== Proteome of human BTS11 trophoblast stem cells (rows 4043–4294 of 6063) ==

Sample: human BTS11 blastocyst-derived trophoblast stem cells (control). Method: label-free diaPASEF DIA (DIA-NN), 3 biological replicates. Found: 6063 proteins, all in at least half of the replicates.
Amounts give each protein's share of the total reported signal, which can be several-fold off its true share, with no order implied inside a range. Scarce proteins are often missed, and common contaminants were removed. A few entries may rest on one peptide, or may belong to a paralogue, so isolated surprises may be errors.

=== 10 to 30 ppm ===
* ABCD1 – ATP-binding cassette sub-family D member 1 [P33897]
* ACBD6 – Acyl-CoA-binding domain-containing protein 6 [Q9BR61]
* ACHE – Acetylcholinesterase [P22303]
* ADD3 – Gamma-adducin [Q9UEY8]
* ADGRE5 – Adhesion G protein-coupled receptor E5 [P48960]
* ADNP – Activity-dependent neuroprotector homeobox protein [Q9H2P0]
* AFAP1 – Actin filament-associated protein 1 [Q8N556]
* AGO3/AGO2/AGO1 – Protein argonaute-3 [Q9H9G7]
* AKT2 – RAC-beta serine/threonine-protein kinase [P31751]
* ALDOC – Fructose-bisphosphate aldolase C [P09972]
* ALG3 – Dol-P-Man:Man(5)GlcNAc(2)-PP-Dol alpha-1,3-mannosyltransferase [Q92685]
* ALG6 – Dolichyl pyrophosphate Man9GlcNAc2 alpha-1,3-glucosyltransferase [Q9Y672]
* ANAPC2 – Anaphase-promoting complex subunit 2 [Q9UJX6]
* ANAPC4 – Anaphase-promoting complex subunit 4 [Q9UJX5]
* APH1A – Gamma-secretase subunit APH-1A [Q96BI3]
* ARAF – Serine/threonine-protein kinase A-Raf [P10398]
* ARHGAP44/ARHGAP17 – Rho GTPase-activating protein 44 [Q17R89]
* ARMC10 – Armadillo repeat-containing protein 10 [Q8N2F6]
* ARRB2 – Beta-arrestin-2 [P32121]
* ARSA – Arylsulfatase A [P15289]
* ASAP3 – Arf-GAP with SH3 domain, ANK repeat and PH domain-containing protein 3 [Q8TDY4]
* ASF1A – Histone chaperone ASF1A [Q9Y294]
* ATP2C1 – Calcium-transporting ATPase type 2C member 1 [P98194]
* ATP6V1F – V-type proton ATPase subunit F [Q16864]
* ATXN3 – Ataxin-3 [P54252]
* BAZ2A – Bromodomain adjacent to zinc finger domain protein 2A [Q9UIF9]
* BIRC6 – Dual E2 ubiquitin-conjugating enzyme/E3 ubiquitin-protein ligase BIRC6 [Q9NR09]
* CAMSAP2 – Calmodulin-regulated spectrin-associated protein 2 [Q08AD1]
* CASP7 – Caspase-7 [P55210]
* CAV3/CAV1 – Caveolin-3 [P56539]
* CC2D1B – Coiled-coil and C2 domain-containing protein 1B [Q5T0F9]
* CCZ1/CCZ1B – Vacuolar fusion protein CCZ1 homolog [P86791]
* CDKAL1 – Threonylcarbamoyladenosine tRNA methylthiotransferase [Q5VV42]
* CERCAM – Inactive glycosyltransferase 25 family member 3 [Q5T4B2]
* CERS6/CERS5 – Ceramide synthase 6 [Q6ZMG9]
* CHM – Rab proteins geranylgeranyltransferase component A 1 [P24386]
* CHML – Rab proteins geranylgeranyltransferase component A 2 [P26374]
* CHUK – Inhibitor of nuclear factor kappa-B kinase subunit alpha [O15111]
* CLDND1 – Claudin domain-containing protein 1 [Q9NY35]
* CNN1 – Calponin-1 [P51911]
* CNOT7 – CCR4-NOT transcription complex subunit 7 [Q9UIV1]
* COBL – Protein cordon-bleu [O75128]
* COMMD9 – COMM domain-containing protein 9 [Q9P000]
* COX15 – Heme A synthase COX15 [Q7KZN9]
* CRELD2 – Protein disulfide isomerase CRELD2 [Q6UXH1]
* CRNKL1 – Crooked neck-like protein 1 [Q9BZJ0]
* CTTNBP2NL – CTTNBP2 N-terminal-like protein [Q9P2B4]
* CXorf38 – Uncharacterized protein CXorf38 [Q8TB03]
* CYB5R2 – NADH-cytochrome b5 reductase 2 [Q6BCY4]
* DCAF8 – DDB1- and CUL4-associated factor 8 [Q5TAQ9]
* DCAKD – Dephospho-CoA kinase domain-containing protein [Q8WVC6]
* DCK – Deoxycytidine kinase [P27707]
* DHDDS – Dehydrodolichyl diphosphate synthase complex subunit DHDDS [Q86SQ9]
* DHFR – Dihydrofolate reductase [P00374]
* DICER1 – Endoribonuclease Dicer [Q9UPY3]
* DIDO1 – Death-inducer obliterator 1 [Q9BTC0]
* DIP2A/DIP2B – Disco-interacting protein 2 homolog A [Q14689]
* DMAP1 – DNA methyltransferase 1-associated protein 1 [Q9NPF5]
* DNAAF10 – Dynein axonemal assembly factor 10 [Q96MX6]
* DNAJC1 – DnaJ homolog subfamily C member 1 [Q96KC8]
* DNPH1 – 5-hydroxymethyl-dUMP N-hydrolase [O43598]
* DOCK8/DOCK7 – Dedicator of cytokinesis protein 8 [Q8NF50]
* DUSP23 – Dual specificity protein phosphatase 23 [Q9BVJ7]
* ECM1 – Extracellular matrix protein 1 [Q16610]
* EIF4E2 – Eukaryotic translation initiation factor 4E type 2 [O60573]
* EP300/CREBBP – Histone acetyltransferase p300 [Q09472]
* EPHA1 – Ephrin type-A receptor 1 [P21709]
* EPHB3 – Ephrin type-B receptor 3 [P54753]
* EXTL2 – Exostosin-like 2 [Q9UBQ6]
* EZH2 – Histone-lysine N-methyltransferase EZH2 [Q15910]
* FADS3 – Fatty acid desaturase 3 [Q9Y5Q0]
* FAM107B – Protein FAM107B [Q9H098]
* FHL1 – Four and a half LIM domains protein 1 [Q13642]
* FNBP4 – Formin-binding protein 4 [Q8N3X1]
* FRYL – Protein furry homolog-like [O94915]
* FUT8 – Alpha-(1,6)-fucosyltransferase [Q9BYC5]
* FXN – Frataxin, mitochondrial [Q16595]
* GADD45GIP1 – Large ribosomal subunit protein mL64 [Q8TAE8]
* GGPS1 – Geranylgeranyl pyrophosphate synthase [O95749]
* GJA5 – Gap junction alpha-5 protein [P36382]
* GLMN – Glomulin [Q92990]
* GMNN – Geminin [O75496]
* GNL3L – Guanine nucleotide-binding protein-like 3-like protein [Q9NVN8]
* GOLM1 – Golgi membrane protein 1 [Q8NBJ4]
* GPAT3 – Glycerol-3-phosphate acyltransferase 3 [Q53EU6]
* GRHL2 – Grainyhead-like protein 2 homolog [Q6ISB3]
* GRIPAP1 – GRIP1-associated protein 1 [Q4V328]
* HINT3 – Adenosine 5'-monophosphoramidase HINT3 [Q9NQE9]
* HS2ST1 – Heparan sulfate 2-O-sulfotransferase 1 [Q7LGA3]
* ICMT – Protein-S-isoprenylcysteine O-methyltransferase [O60725]
* IMPACT – Protein IMPACT [Q9P2X3]
* INSR/IGF1R/INSRR – Insulin receptor [P06213]
* INTS1 – Integrator complex subunit 1 [Q8N201]
* INTS10 – Integrator complex subunit 10 [Q9NVR2]
* INTS9 – Integrator complex subunit 9 [Q9NV88]
* IP6K1 – Inositol hexakisphosphate kinase 1 [Q92551]
* ISCA1 – Iron-sulfur cluster assembly 1 homolog, mitochondrial [Q9BUE6]
* KCT2 – Keratinocyte-associated transmembrane protein 2 [Q8NC54]
* KIAA1671 – Uncharacterized protein KIAA1671 [Q9BY89]
* KIF22 – Kinesin-like protein KIF22 [Q14807]
* KNTC1 – Kinetochore-associated protein 1 [P50748]
* LAMB2 – Laminin subunit beta-2 [P55268]
* LCLAT1 – Lysocardiolipin acyltransferase 1 [Q6UWP7]
* LPCAT2 – Lysophosphatidylcholine acyltransferase 2 [Q7L5N7]
* LRRFIP2 – Leucine-rich repeat flightless-interacting protein 2 [Q9Y608]
* LTV1 – Protein LTV1 homolog [Q96GA3]
* MCM3AP – Germinal-center associated nuclear protein [O60318]
* MED20 – Mediator of RNA polymerase II transcription subunit 20 [Q9H944]
* MED23 – Mediator of RNA polymerase II transcription subunit 23 [Q9ULK4]
* METTL2B – tRNA N(3)-cytidine methyltransferase METTL2B [Q6P1Q9]
* MFN1 – Mitofusin-1 [Q8IWA4]
* MINDY3 – Ubiquitin carboxyl-terminal hydrolase MINDY-3 [Q9H8M7]
* MIOS – GATOR2 complex protein MIOS [Q9NXC5]
* MME – Neprilysin [P08473]
* MOB3A – MOB kinase activator 3A [Q96BX8]
* MPDZ – Multiple PDZ domain protein [O75970]
* MRPL42 – Large ribosomal subunit protein mL42 [Q9Y6G3]
* MRPL49 – Large ribosomal subunit protein mL49 [Q13405]
* MT-ND2 – NADH-ubiquinone oxidoreductase chain 2 [P03891]
* MTG1 – Mitochondrial ribosome-associated GTPase 1 [Q9BT17]
* MTG2 – Mitochondrial ribosome-associated GTPase 2 [Q9H4K7]
* MTHFS – 5-formyltetrahydrofolate cyclo-ligase [P49914]
* MTMR2 – Phosphatidylinositol-3,5-bisphosphate 3-phosphatase MTMR2 [Q13614]
* MVK – Mevalonate kinase [Q03426]
* MYO1G/MYO1D – Unconventional myosin-Ig [B0I1T2]
* NABP1/NABP2 – SOSS complex subunit B2 [Q96AH0]
* NADK2 – NAD kinase 2, mitochondrial [Q4G0N4]
* NAT1 – Arylamine N-acetyltransferase 1 [P18440]
* NAXD – ATP-dependent (S)-NAD(P)H-hydrate dehydratase [Q8IW45]
* NDUFAF1 – Complex I intermediate-associated protein 30, mitochondrial [Q9Y375]
* NDUFB6 – NADH dehydrogenase [ubiquinone] 1 beta subcomplex subunit 6 [O95139]
* NDUFV3 – NADH dehydrogenase [ubiquinone] flavoprotein 3, mitochondrial [P56181]
* NFKBIB – NF-kappa-B inhibitor beta [Q15653]
* NFYB – Nuclear transcription factor Y subunit beta [P25208]
* NIFK – MKI67 FHA domain-interacting nucleolar phosphoprotein [Q9BYG3]
* NIPBL – Nipped-B-like protein [Q6KC79]
* NR2C2AP – Nuclear receptor 2C2-associated protein [Q86WQ0]
* NSMCE3 – Non-structural maintenance of chromosomes element 3 homolog [Q96MG7]
* NVL – Nuclear valosin-containing protein-like [O15381]
* OCRL – Inositol polyphosphate 5-phosphatase OCRL [Q01968]
* ORC3 – Origin recognition complex subunit 3 [Q9UBD5]
* ORC4 – Origin recognition complex subunit 4 [O43929]
* OSBPL3 – Oxysterol-binding protein-related protein 3 [Q9H4L5]
* PACS1 – Phosphofurin acidic cluster sorting protein 1 [Q6VY07]
* PAFAH2 – Platelet-activating factor acetylhydrolase 2, cytoplasmic [Q99487]
* PAK4 – Serine/threonine-protein kinase PAK 4 [O96013]
* PDP1 – [Pyruvate dehydrogenase [acetyl-transferring]]-phosphatase 1, mitochondrial [Q9P0J1]
* PDPR – Pyruvate dehydrogenase phosphatase regulatory subunit, mitochondrial [Q8NCN5]
* PGM2L1 – Glucose 1,6-bisphosphate synthase [Q6PCE3]
* PHKB – Phosphorylase b kinase regulatory subunit beta [Q93100]
* PI4K2A – Phosphatidylinositol 4-kinase type 2-alpha [Q9BTU6]
* PLPP3 – Phospholipid phosphatase 3 [O14495]
* PLXNA1 – Plexin-A1 [Q9UIW2]
* PLXNA2/PLXNA3/PLXNA4/… – Plexin-A2 [O75051]
* PNPLA2 – Patatin-like phospholipase domain-containing protein 2 [Q96AD5]
* POLR1B – DNA-directed RNA polymerase I subunit RPA2 [Q9H9Y6]
* POLR2G – DNA-directed RNA polymerase II subunit RPB7 [P62487]
* PRC1 – Protein regulator of cytokinesis 1 [O43663]
* PRIM1 – DNA primase small subunit [P49642]
* PRIM2 – DNA primase large subunit [P49643]
* PRKCQ/PRKCD – Protein kinase C theta type [Q04759]
* PRORP – Mitochondrial ribonuclease P catalytic subunit [O15091]
* PTRH2 – Peptidyl-tRNA hydrolase 2, mitochondrial [Q9Y3E5]
* PUM2 – Pumilio homolog 2 [Q8TB72]
* RAB27B/RAB27A – Ras-related protein Rab-27B [O00194]
* RAB3A – Ras-related protein Rab-3A [P20336]
* RAB43 – Ras-related protein Rab-43 [Q86YS6]
* RAB9A – Ras-related protein Rab-9A [P51151]
* RALGAPB – Ral GTPase-activating protein subunit beta [Q86X10]
* RARS2 – Probable arginine--tRNA ligase, mitochondrial [Q5T160]
* RBM12B – RNA-binding protein 12B [Q8IXT5]
* RBM19 – Probable RNA-binding protein 19 [Q9Y4C8]
* RBM33 – RNA-binding protein 33 [Q96EV2]
* RBM5 – RNA-binding protein 5 [P52756]
* RBPJ – Recombining binding protein suppressor of hairless [Q06330]
* REEP3 – Receptor expression-enhancing protein 3 [Q6NUK4]
* REPS1 – RalBP1-associated Eps domain-containing protein 1 [Q96D71]
* REPS2/REPS1 – RalBP1-associated Eps domain-containing protein 2 [Q8NFH8]
* REXO4 – RNA exonuclease 4 [Q9GZR2]
* RHOD – Rho-related GTP-binding protein RhoD [O00212]
* RIOX1 – Ribosomal oxygenase 1 [Q9H6W3]
* RIOX2 – Ribosomal oxygenase 2 [Q8IUF8]
* RIPK2 – Receptor-interacting serine/threonine-protein kinase 2 [O43353]
* RNASEH2C – Ribonuclease H2 subunit C [Q8TDP1]
* RPAP1 – RNA polymerase II-associated protein 1 [Q9BWH6]
* RPP25L – Ribonuclease P protein subunit p25-like protein [Q8N5L8]
* RPS6KB1 – Ribosomal protein S6 kinase beta-1 [P23443]
* RPUSD4 – Pseudouridylate synthase RPUSD4, mitochondrial [Q96CM3]
* RRAGA – Ras-related GTP-binding protein A [Q7L523]
* RTF2 – Replication termination factor 2 [Q9BY42]
* SDC1 – Syndecan-1 [P18827]
* SEPTIN4/SEPTIN7 – Septin-4 [O43236]
* SESN2 – Sestrin-2 [P58004]
* SETX – Probable helicase senataxin [Q7Z333]
* SFT2D3 – Vesicle transport protein SFT2C [Q587I9]
* SFXN3 – Sideroflexin-3 [Q9BWM7]
* SIGLEC6 – Sialic acid-binding Ig-like lectin 6 [O43699]
* SLBP – Histone RNA hairpin-binding protein [Q14493]
* SLC12A3 – Solute carrier family 12 member 3 [P55017]
* SLC25A44 – Solute carrier family 25 member 44 [Q96H78]
* SLC35A1 – CMP-sialic acid transporter [P78382]
* SLC39A1 – Zinc transporter ZIP1 [Q9NY26]
* SLC49A4 – Solute carrier family 49 member 4 [Q96SL1]
* SLC4A1AP – Kanadaptin [Q9BWU0]
* SLC4A7 – Sodium bicarbonate cotransporter 3 [Q9Y6M7]
* SLC7A6OS – Probable RNA polymerase II nuclear localization protein SLC7A6OS [Q96CW6]
* SMARCAD1 – SWI/SNF-related matrix-associated actin-dependent regulator of chromatin subfamily A containing DEAD/H box 1 [Q9H4L7]
* SMG1 – Serine/threonine-protein kinase SMG1 [Q96Q15]
* SPECC1 – Cytospin-B [Q5M775]
* ST14 – Suppressor of tumorigenicity 14 protein [Q9Y5Y6]
* ST3GAL4 – CMP-N-acetylneuraminate-beta-galactosamide-alpha-2,3-sialyltransferase 4 [Q11206]
* STAG1 – Cohesin subunit SA-1 [Q8WVM7]
* STRN4 – Striatin-4 [Q9NRL3]
* STX18 – Syntaxin-18 [Q9P2W9]
* STX4 – Syntaxin-4 [Q12846]
* SUPV3L1 – ATP-dependent RNA helicase SUPV3L1, mitochondrial [Q8IYB8]
* SURF6 – Surfeit locus protein 6 [O75683]
* SYNJ1 – Synaptojanin-1 [O43426]
* SZRD1 – SUZ RNA-binding domain-containing [Q7Z422]
* TAB1 – TGF-beta-activated kinase 1 and MAP3K7-binding protein 1 [Q15750]
* TBC1D13 – TBC1 domain family member 13 [Q9NVG8]
* TBC1D23 – TBC1 domain family member 23 [Q9NUY8]
* TEAD3 – Transcriptional enhancer factor TEF-5 [Q99594]
* TFPI2 – Tissue factor pathway inhibitor 2 [P48307]
* TIMM23/TIMM23B – Mitochondrial import inner membrane translocase subunit Tim23 [O14925]
* TIMMDC1 – Complex I assembly factor TIMMDC1, mitochondrial [Q9NPL8]
* TMED8 – Protein TMED8 [Q6PL24]
* TMEM135 – Transmembrane protein 135 [Q86UB9]
* TMEM209 – Transmembrane protein 209 [Q96SK2]
* TMF1 – TATA element modulatory factor [P82094]
* TPRKB – EKC/KEOPS complex subunit TPRKB [Q9Y3C4]
* TRMU – Mitochondrial tRNA-specific 2-thiouridylase 1 [O75648]
* TSPYL5 – Testis-specific Y-encoded-like protein 5 [Q86VY4]
* TYMP – Thymidine phosphorylase [P19971]
* UBE2F – NEDD8-conjugating enzyme UBE2F [Q969M7]
* UBR2 – E3 ubiquitin-protein ligase UBR2 [Q8IWV8]
* UQCC2 – Ubiquinol-cytochrome c reductase complex assembly factor 2 [Q9BRT2]
* VTI1A – Vesicle transport through interaction with t-SNAREs homolog 1A [Q96AJ9]
* WAC – WW domain-containing adapter protein with coiled-coil [Q9BTA9]
* WASHC1/WASH3P/WASH2P/… – WASH complex subunit 1 [A8K0Z3]
* WDR33 – pre-mRNA 3' end processing protein WDR33 [Q9C0J8]
* WDR70 – WD repeat-containing protein 70 [Q9NW82]
* WDR74 – WD repeat-containing protein 74 [Q6RFH5]
* WDR91 – WD repeat-containing protein 91 [A4D1P6]
* WNK4/WNK1/WNK2 – Serine/threonine-protein kinase WNK4 [Q96J92]
* YRDC – Threonylcarbamoyl-AMP synthase [Q86U90]
* ZCCHC3 – Zinc finger CCHC domain-containing protein 3 [Q9NUD5]
* ZCCHC8 – Zinc finger CCHC domain-containing protein 8 [Q6NZY4]
* ZDHHC17 – Palmitoyltransferase ZDHHC17 [Q8IUH5]
* ZFYVE19 – Abscission/NoCut checkpoint regulator [Q96K21]
* ZNF638 – Zinc finger protein 638 [Q14966]
* ZNG1C/ZNG1A/ZNG1E/… – Zinc-regulated GTPase metalloprotein activator 1C [Q5JTY5]